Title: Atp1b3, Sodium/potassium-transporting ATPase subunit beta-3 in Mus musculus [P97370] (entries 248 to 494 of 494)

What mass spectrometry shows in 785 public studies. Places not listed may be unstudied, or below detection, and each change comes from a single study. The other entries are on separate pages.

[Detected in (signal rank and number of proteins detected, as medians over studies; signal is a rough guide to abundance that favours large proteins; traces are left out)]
• pancreatic epithelial cells: #2000 of 5400 (1 study)
• lung neutrophils: #1700 of 4000 (2 studies, 1600 to 1800)
• Th2 cells: #2400 of 7200 (2 studies, 1600 to 3100)
• colon: #1800 of 3900 (9 studies, middle half 1500 to 2000)
• mIMCD-3 cells: #2000 of 5100 (2 studies, 1800 to 2200)
• Pfa1 embryonic fibroblasts: #1200 of 1900 (1 study)
• Y1 cells: #1700 of 3400 (1 study)
• muscle satellite cells: #1500 of 2700 (1 study)
• monocytic MDSCs: #1300 of 1900 (1 study)
• pluripotent stem cells: #2500 of 7000 (1 study)
• embryo head: #2500 of 7400 (1 study)
• B16-F10 cells: #2600 of 7400 (1 study)
• heart infarct border zone: #1600 of 2900 (1 study)
• spleen B cells: #2300 of 5900 (2 studies, 2000 to 2700)
• spermatogonia: #2300 of 5900 (2 studies, 1900 to 2800)
• mixed forebrain culture: #1700 of 3300 (1 study)
• naive CD4+ T cells: #1900 of 3800 (3 studies, 1400 to 2100)
• intestinal organoids: #2300 of 5300 (2 studies, 2200 to 2400)
• cecum: #2000 of 4200 (1 study)
• reprogrammed hepatocytes: #1900 of 3800 (1 study)
• olfactory bulb: #1900 of 3600 (3 studies, 1600 to 3900)
• forepaw: #1900 of 3500 (1 study)
• cardiac endothelial cells: #1500 of 2100 (1 study)
• ileum: #2500 of 6100 (1 study)
• back skin: #1900 of 3600 (1 study)
• reticulocytes: #1700 of 2700 (1 study)
• kidney tubules: #2500 of 6100 (2 studies, 2400 to 2700)
• hippocampal CA pyramidal cell layer: #2000 of 3800 (1 study)
• 3T3-L1 adipocytes: #1500 of 2200 (1 study)
• medial prefrontal cortex: #1600 of 2400 (1 study)
• spinal cord stem cell cultures: #2300 of 4900 (1 study)
• ML-1 cells: #2800 of 7000 (1 study)
• activated CD4+ T cells: #2300 of 4600 (2 studies, 1500 to 3000)
• bone marrow pro/pre-B cells: #2100 of 4200 (1 study)
• dentate gyrus granule cell layer: #2000 of 3700 (1 study)
• induced regulatory T cells: #2100 of 3800 (1 study)
• sublingual gland: #2100 of 3900 (1 study)
• colon epithelial cells: #2600 of 5800 (4 studies, 1700 to 3600)
• submandibular gland: #2100 of 3900 (1 study)
• retinal progenitor cells: #2400 of 4700 (1 study)
• small intestine epithelium: #2300 of 4200 (2 studies, 2100 to 2400)
• B cells: #2800 of 6000 (3 studies, 1400 to 3300)
• proximal colon: #2800 of 5900 (1 study)
• marginal zone B cells: #2500 of 4900 (1 study)
• splenic marginal zone B cells: #2500 of 4900 (1 study)
• cortical astrocytes: #3000 of 6500 (1 study)
• hippocampal graft (Homo sapiens with Mus musculus): #3200 of 7600 (1 study)
• mammary xenograft tumor (Homo sapiens with Mus musculus): #3300 of 8100 (1 study)
• distal colon: #2900 of 6000 (1 study)
• cortical GFP-negative cells: #2700 of 4700 (1 study)
• diaphragm: #3100 of 6100 (1 study)
• kidney medullary cells: #2600 of 4200 (1 study)
• iKras PDAC cells: #2900 of 5100 (1 study)
• colon (Mus musculus with Citrobacter rodentium): #2900 of 4700 (1 study)
• cortical cultures (Mus musculus with Human alphaherpesvirus 1): #2700 of 4100 (1 study)
• MH22a cells: #3600 of 6300 (1 study)
• cortical cultures: #2900 of 4200 (1 study)
• NSC-34 cells: #3700 of 6300 (1 study)
• spermatocytes: #4500 of 7000 (1 study)

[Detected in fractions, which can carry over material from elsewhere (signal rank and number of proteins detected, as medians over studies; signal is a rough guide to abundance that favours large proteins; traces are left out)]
• M1 myeloid leukemia cells, cell surface: #6 of 800 (1 study)
• brain and spinal cord, myelin: #35 of 4400 (1 study)
• induced regulatory T cells, cell surface: #31 of 2400 (1 study)
• E0771 LM2 cells, plasma membrane: #84 of 3300 (1 study)
• embryonic fibroblasts, cell surface: #35 of 570 (1 study)
• B16-F1 cells, extracellular vesicles: #60 of 1500 (1 study)
• pancreatic cancer cells, cell surface: #40 of 590 (1 study)
• T-cell blasts, exosomes: #99 of 3100 (1 study)
• T-cell blasts, T-cell immunological synaptosomes: #110 of 3300 (1 study)
• splenic dendritic cells, plasma membrane: #75 of 1400 (1 study)
• testis, extracellular vesicles: #46 of 500 (1 study)
• dental epithelium, cytoplasm: #58 of 790 (1 study)
• sciatic nerve, myelin: #66 of 1000 (1 study)
• bone marrow-derived macrophages, phagosomes: #99 of 2100 (1 study)
• B16-F1R2 cells, extracellular vesicles: #85 of 1500 (1 study)
• COPI vesicles: #52 of 560 (1 study)
• bone marrow, membranes: #200 of 8500 (1 study)
• brain microvessels, microvascular fragments: #270 of 9100 (1 study)
• B16-F10 cells, extracellular vesicles: #110 of 1400 (2 studies, 89 to 140)
• 4T1 cells, big extracellular vesicles: #76 of 620 (1 study)
• 4T1 cells, microvesicles: #67 of 460 (1 study)
• 4T1 cells, small extracellular vesicles: #180 of 3300 (2 studies, 140 to 220)
• dental epithelium, nucleus: #140 of 2000 (1 study)
• embryonic stem cells, cell surface: #120 of 1000 (1 study)
• C2C12 cells, cytoplasm: #320 of 6900 (1 study)
• RAW264.7 cells, exosomes: #110 of 790 (1 study)
• brain endothelial cells, extracellular vesicles: #280 of 4900 (1 study)
• brain, myelin: #100 of 640 (5 studies, 75 to 140)
• retina, membranes: #220 of 2600 (2 studies, 78 to 350)
• MH-S cells, extracellular vesicles: #310 of 4300 (1 study)
• cultured cancer cell lines, extracellular vesicles: #200 of 1400 (1 study)
• hepatic stellate cells, membranes: #350 of 3900 (1 study)
• dermal microvascular endothelial cells, extracellular vesicles: #340 of 3300 (1 study)
• placenta, extracellular vesicles: #210 of 1200 (1 study)
• GT1-7 cells, light organelle pellet: #360 of 3500 (1 study)
• HCA1 hepatocellular carcinoma cells, extracellular vesicles: #150 of 560 (1 study)
• lung, nuclear extract: #590 of 7400 (1 study)
• retina outer nuclear layer, outer nuclear layer: #410 of 3200 (1 study)
• Melan-A cells, extracellular vesicles: #210 of 830 (1 study)
• lung, extracellular vesicles: #450 of 3600 (1 study)
• gonadal white adipocytes, culture medium: #630 of 6900 (1 study)
• mesothelial cells, membranes: #610 of 6000 (1 study)
• tail tendon, soluble fraction: #400 of 2600 (1 study)
• brain, extracellular vesicles: #330 of 1700 (4 studies, 170 to 470)
• brain, synaptosomes: #360 of 1800 (1 study)
• RAW264.7 cells, phagosomes: #450 of 2800 (1 study)
• spinal cord, insoluble fraction: #530 of 3800 (1 study)
• RAW264.7 cells, extracellular vesicles: #270 of 930 (1 study)
• small intestinal epithelial cells, membranes: #700 of 6400 (1 study)
• brown adipose tissue, mitochondria: #310 of 1200 (3 studies, 270 to 500)
• GT1-7 cells, mitochondria: #530 of 3400 (1 study)
• striatum, synaptosomes: #800 of 7800 (1 study)
• J774 macrophages, light membranes: #520 of 3100 (1 study)
• brain, synaptic vesicles: #540 of 3100 (1 study)
• TKE2 cells, extracellular vesicles: #340 of 1200 (1 study)
• brown adipocytes, mitochondria: #580 of 3200 (1 study)
• cerebral cortex, synaptoneurosomes: #760 of 5500 (2 studies, 570 to 950)
• adipocytes, extracellular vesicles: #430 of 1800 (1 study)
• inferior colliculus, synaptosome-enriched P2 fraction: #740 of 4700 (1 study)
• cortical neurons, membranes: #500 of 2100 (1 study)
• brain, membranes: #700 of 3900 (3 studies, 300 to 1000)
• cytotoxic T cells, extracellular vesicles: #440 of 1500 (1 study)
• cerebellum, synaptic membranes: #620 of 3000 (1 study)
• neocortex, polysomes: #500 of 2000 (1 study)
• frontal cortex, synaptosomes: #660 of 3000 (1 study)
• hippocampus, synaptosomes: #850 of 4900 (4 studies, 660 to 1300)
• brain, mitochondria: #610 of 2500 (2 studies, 340 to 880)
• cerebral cortex, synaptosomes: #990 of 6400 (2 studies, 820 to 1200)
• embryonic fibroblasts, chromatin gradient fraction 4: #540 of 1900 (1 study)
• striatum, synaptic membranes: #650 of 2700 (2 studies, 570 to 720)
• heart, mitochondria: #580 of 2000 (1 study)
• synaptosomes: #720 of 3000 (1 study)
• primary myoblasts, cytoplasm: #830 of 3800 (1 study)
• kidney, nuclear extract: #1100 of 7200 (1 study)
• neocortex, 80S ribosomes: #640 of 2200 (1 study)
• hippocampus, P2 membrane fraction: #730 of 2900 (1 study)
• heart, membranes: #860 of 3800 (2 studies, 360 to 1400)
• gastrocnemius muscle, soluble fraction: #920 of 4300 (1 study)
• cortical neuron neurites, neurites: #1000 of 4500 (1 study)
• embryonic fibroblasts, membranes: #940 of 3700 (1 study)
• cancer-associated fibroblasts, culture medium: #940 of 3400 (1 study)
• C2C12 cells, nucleus: #1300 of 5800 (1 study)
• brain, synaptoneurosomes: #1200 of 4300 (1 study)
• cerebral cortex, cytosol: #1700 of 8200 (1 study)
• bone marrow, cytoplasm: #1800 of 8000 (1 study)
• liver, cytoplasm: #1700 of 6600 (1 study)
• hippocampus, cytosol: #1900 of 7800 (1 study)
• liver, nuclear extract: #1800 of 6500 (1 study)
• cortical neuron soma, soma: #1700 of 5800 (1 study)

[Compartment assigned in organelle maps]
• plasma membrane: cortical neurons, liver, E14TG2a cells

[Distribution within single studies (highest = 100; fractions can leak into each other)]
• brain 100, liver 39, kidney 33
• thymus 100, lung 82, kidney 38, spleen 24
• cultured microglia 100, BV-2 cells 53, microglia 17
• brain 100, liver 38, kidney 31
• brain 100, lung 85, stomach 66, large intestine 57, down to liver 23
• fractions of neural stem cells: nucleus 100, whole 63, cytosol 38
• septum 100, tectum 97, cerebellum 69, striatum 54, down to olfactory bulb 32
• fractions of 4T1 cells: motile vesicles 100, 2800 g pellet 42, blebbisomes 27, large extracellular vesicles 27, down to small extracellular vesicles 14

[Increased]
• aorta of Ldlr-deficient mice | high-fat diet vs regular chow diet, 6 months | 4.5-fold (n=4)
• primary B cells from mouse lymph nodes, activated in culture | LPS + IL-4 stimulation vs naive | 3-fold (n=3)
• primary B cells from mouse lymph nodes | activated vs naive | 2.4-fold (n=3)
• CD19+ B cells sorted from lymph nodes of adult C57BL/6 mice | LPS and IL-4 (24 h) vs naive | 2.3-fold (n=3)
• B cells purified from lymph nodes of adult C57BL/6 mice | anti-CD40 (40 h) vs naive | 2.2-fold (n=3)
• B cells purified from lymph nodes of adult C57BL/6 mice | anti-CD40 + IL-4 (40 h) vs naive | 2.5-fold (n=3)
• B cells purified from lymph nodes of adult C57BL/6 mice | anti-IgM (40 h) vs naive | 4-fold (n=3)
• B cells purified from lymph nodes of adult C57BL/6 mice | anti-IgM + anti-CD40 (40 h) vs naive | 3.7-fold (n=3); this study has 2 more such comparisons
• brain of C57BL/6J mice | 4 weeks vs 1 week of age | 1.6-fold (n=9)
• crude mitochondrial fraction from brown adipose tissue of adult mice | cold (6 °C) for 7 days vs thermoneutrality (30 °C) | 1.6-fold (n=3)
• interscapular brown adipose tissue of mice | high-fat diet vs normal chow diet | 1.3-fold (n=4)
• EpCAM+ colonic epithelial cells sorted from distal colon of C57BL/6 mice | CRM12 C. rodentium-attached cells (6 dpi) vs uninfected | 1.4-fold (n=3)
• mouse embryonic stem cells (E14TG2a) differentiated towards epiblast-like cells | 24 h of epiblast-like cell induction vs untreated | 1.7-fold (n=4)
• mouse embryonic stem cells (E14TG2a) differentiated towards epiblast-like cells | 48 h of epiblast-like cell induction vs untreated | 2.3-fold (n=4)
• mouse embryonic stem cells (E14TG2a) differentiated towards epiblast-like cells | 72 h of epiblast-like cell induction vs untreated | 2-fold (n=4)
• mouse E14Tg2a embryonic stem cells | serum/LIF steady state vs 2iL ground state | 3.5-fold (n=3)
• mouse E14Tg2a embryonic stem cells | epiblast-like stem cells (72 h) vs 2iL ground state | 3.5-fold (n=3)
• mouse E14Tg2a embryonic stem cells | 2iL to serum/LIF for 1 day vs 2iL | 3.4-fold (n=3)
• mouse E14Tg2a embryonic stem cells | 2iL to serum/LIF for 3 days vs 2iL | 3.7-fold (n=3)
• mouse E14Tg2a embryonic stem cells | 2iL to serum/LIF for 7 days vs 2iL | 3.7-fold (n=3)
• epiblast-like cells differentiated for 48 h from mouse J1 embryonic stem cells vs naive mouse J1 embryonic stem cells cultured in 2i/LIF | epiblast-like cells (48 h differentiation) vs naive embryonic stem cells, both wild type | 1.7-fold (n=3)
• frontal cortex of wild-type mice | 18 months vs 10 weeks of age | 1.6-fold (n=4)
• kidney of adult mice | unilateral ureteral obstruction vs sham operation | 3.1-fold (n=5)
• cultured primary mouse mast cells | IgE and IL-4 vs untreated | 1.5-fold (n=4)
• cultured primary mouse mast cells | IL-4 and IL-33 vs untreated | 1.6-fold (n=4)
• cultured primary mouse mast cells | IgE, IL-4 and IL-33 vs untreated | 1.9-fold (n=4)
• mouse embryonic fibroblast (MEF) cells | osmotic stress (sucrose 450 mosm/L, 24 h) vs control medium, both mock transfected | 3-fold (n=5)
• mouse embryonic fibroblast (MEF) cells | osmotic stress (sucrose 450 mosm/L, 24 h) vs control medium, both Bpgm knockdown | 3.1-fold (n=5)
• CD11b-positive microglia isolated from cerebrum of mice | APP NL-G-F knock-in vs wild type, 12 months old | 1.8-fold (n=3)
• acutely isolated (CD11b MACS) microglia from mice | Cln3Δex7/8 homozygous vs control, at 12 months of age | 1.5-fold (n=4)
• MutuDC dendritic cell line from mouse | bafilomycin A1 vs mock | 1.6-fold (n=3)
• naive CD4+ T cells purified from spleens of mice | 24 h activation with anti-CD3/CD28 vs resting, young mice | 1.7-fold (n=3)
• oocytes isolated from mouse ovaries | postnatal day 15 vs day 10 | 2.1-fold (n=6)
• phagosomes isolated from RAW264.7 mouse macrophages | IFN-γ activation vs resting | 6-fold (n=3)
• microvesicles isolated from culture medium of mouse RAW 264.7 macrophages | Mycobacterium abscessus infection vs uninfected | 2-fold (n=3)
• sorted male germ cells from mouse testis | zygotene vs leptotene spermatocytes | 1.7-fold (n=3)

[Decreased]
• splenic CD23+ B cells from mice, purified and stimulated in vitro | TLR9 ligand added vs none, in wild-type B cells stimulated with anti-IgM and anti-CD40 | 1.3-fold (n=4)
• splenic CD23+ B cells from mice, purified and stimulated in vitro | TLR9 ligand added vs none, in Rock1 knockout B cells stimulated with anti-IgM and anti-CD40 | 1.4-fold (n=4)
• blastocysts from C57BL/6J female x PWK/PhJ male mice, cultured in vitro from 8-cell embryos vs full-grown oocytes of C57BL/6J female mice | blastocyst vs full-grown oocyte | 1.6-fold (n=2)
• brown adipose tissue of mice | Emc3 knockout vs floxed control | 1.7-fold (n=3)
• epididymal visceral white adipose tissue of mice | 8 weeks high-fat diet vs 8 weeks regular chow | 14-fold (n=5)
• epididymal visceral white adipose tissue of mice | 4 weeks high-fat diet then 4 weeks chow vs 8 weeks regular chow | 4.2-fold (n=5)
• hearts of 26-day-old Bud23 fl/fl mice | Bud23 knockout (Mck-Cre) vs Cre-negative littermate control | 1.5-fold (n=3)
• immortalized bone-marrow-derived macrophages from mice | Pam3CSK4 (100 ng/mL, 6 h) vs untreated | 1.5-fold (n=3)
• immortalized bone-marrow-derived macrophages from mice | extracellular Kdo2-lipid A (1 ng/mL, 24 h) vs untreated | 1.8-fold (n=3)
• mini-gut organoids grown from mouse Lgr5+ intestinal stem cells in Matrigel | differentiated enterocyte-like state (Wnt inhibition with IWP-2) vs crypt-like state (Wnt stimulation with CHIR99021) | 1.7-fold (n=3)
• mini-gut organoids grown in Matrigel from mouse Lgr5+ intestinal stem cells | differentiated (Wnt inhibition, IWP-2) vs crypt-like (Wnt stimulation, CHIR99021) | 1.6-fold (n=3)
• mitochondria isolated from liver of adult C3H/HeJ mice | DEN-induced tumor vs saline-treated liver | 4.6-fold (n=8)
• mitochondria isolated from liver of adult C3H/HeJ mice | DEN-induced tumor vs nontumor tissue of DEN-treated mice | 2.7-fold (n=9)
• ultrapure mitochondria isolated from liver of adult male C57BL/6N mice on a chow diet | IMT vs vehicle, both on a chow diet | 1.7-fold (n=3)
• quiescent primary lung fibroblasts from mice, grown to confluence in culture | 32 °C vs 37 °C, both in 350 mOsm/l medium | 1.4-fold (n=2)
• purified monocytic myeloid-derived suppressor cells differentiated ex vivo from bone marrow of C57BL/6 mice vs ex vivo differentiated bone marrow-derived myeloid cells of C57BL/6 mice cultured in B16F0-MCSF conditioned medium | monocytic MDSC vs TAM | 4.6-fold (n=3)
• oocytes isolated from mouse ovaries | postnatal day 5 vs day 2 | 1.7-fold (n=6)
• sorted male germ cells from mouse testis | early diplotene vs late pachytene spermatocytes | 3.8-fold (n=3)
• superior mesenteric artery of 14-week-old mice | smooth muscle-specific LRP1 knockout vs wild type | 2.2-fold (n=4)

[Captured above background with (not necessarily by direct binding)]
• Strep-Tactin pull-downs from short-term expanded primary CD4+ T cells of mice | CD5-OST pull-down vs wild-type control pull-down, not stimulated | 3.2-fold (n=3)
• Strep-Tactin pull-downs from short-term expanded primary CD4+ T cells of mice | CD5-OST pull-down vs wild-type control pull-down, anti-CD3 and anti-CD4 stimulation for 30 s | 2.5-fold (n=3)
• Strep-Tactin pull-downs from short-term expanded primary CD4+ T cells of mice | CD5-OST pull-down vs wild-type control pull-down, pervanadate for 300 s | 4.2-fold (n=3)
• streptavidin pull-downs of biotin-tagged proteins from OT-1 CD8+ T cells on DNA tension probe surfaces presenting pMHC N4 | lock-HRP conjugate vs unlinked lock and HRP mixture, on pMHC N4 probes | 3.1-fold (n=3)
• biotin-labeled proteins enriched from mouse cerebellum after in vivo photo-proximity labeling with GRID2 nanobody Nb381-DBF and labeling reagent 2 | light irradiation (100 mA) vs no light | 2.1-fold (n=2)
• primary hippocampal neurons from wild-type neonatal mice cultured to DIV12, biotinylated by antibody-guided proximity labeling | anti-IgLON5 antibody-induced IgLON5 cluster proximity labeling vs control IgG labeling | 12-fold (n=4)
• sciatic nerve axoplasm of mice, pulled down with biotinylated RNA | B2 SINE 5' fragment RNA pull-down vs biotin-only pull-down | 2.7-fold (n=3)

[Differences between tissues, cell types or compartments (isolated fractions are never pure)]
• Mus musculus 4T1 cells | big EVs vs small EVs | 2.3-fold higher (n=3)
• extracellular vesicles from mouse 4T1 breast cancer cells | MoVes vs small EVs | 8.1-fold higher (n=3)
• extracellular vesicles from mouse 4T1 breast cancer cells | MoVes vs large EVs | 3.3-fold higher (n=3)
• Mus musculus | brain capillary fraction vs whole brain lysate | 2.5-fold higher (n=4)
• Mus musculus synaptic membranes | cerebellum vs hippocampus, males | 5.8-fold higher (n=4)
• Mus musculus | kidney vs brain | 3.1-fold lower (n=2)
• Mus musculus | kidney vs brain | 3.3-fold lower (n=2)
• Mus musculus nuclear extract | kidney vs liver, ZT4 | 1.9-fold higher (n=3)
• heart tissue of mice | left atrium vs left ventricle | 2.5-fold lower (n=3)
• Mus musculus | liver vs brain | 2.5-fold lower (n=2)
• Mus musculus | liver vs brain | 2.6-fold lower (n=2)
• Mus musculus | lung vs kidney | 1.8-fold higher (n=3)
• Mus musculus membranes | lung vs liver | 6.5-fold higher (n=3)
• Mus musculus nuclear extract | lung vs liver, ZT7 | 5.2-fold higher (n=3)
• Mus musculus nuclear extract | lung vs liver, ZT10 | 4.2-fold higher (n=3)
• mouse neural stem cells | nucleus vs whole cell input | 1.5-fold higher (n=4)
• mouse neural stem cells | nucleus vs cytosol | 2.6-fold higher (n=4)
• Mus musculus | pDC vs cDC1 | 2.7-fold lower (n=4)
• Mus musculus | pDC vs cDC2 | 2.1-fold lower (n=4)
• Mus musculus | preCFU-E vs preMegE, both wild type | 2-fold lower (n=3)
• Mus musculus | outer nuclear layer vs photoreceptor segments, in control mice | 3.7-fold higher (n=6)
• Mus musculus T-cell blasts | TIS vs parental cell lysate | 15-fold higher (n=3)
• Mus musculus T-cell blasts | exosomes vs parental cell lysate | 21-fold higher (n=3)
• Mus musculus T-cell blasts | TIS vs parental cell lysate | 18-fold higher (n=3)
• soleus muscle of mice, dissected into parts | tendon vs central muscle | 9.4-fold higher (n=4)
• soleus muscle of mice, dissected into parts | tendon vs muscle-tendon junction | 4.6-fold higher (n=4)
• Mus musculus | thymus vs spleen | 3.7-fold higher (n=3)